SERPINB2 (Serpin family B member 2) in Macaca mulatta [F6TWU5]

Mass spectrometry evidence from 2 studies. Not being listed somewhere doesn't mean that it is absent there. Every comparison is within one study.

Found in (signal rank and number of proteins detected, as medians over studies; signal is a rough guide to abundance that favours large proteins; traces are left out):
facial skin	#1300 of 3400 (1 study)
skin of back	#1900 of 5300 (1 study)

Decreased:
gestation day 135 vs day 110, in albumin-depleted amniotic fluid from pregnant rhesus macaques: 1.5× (n=7)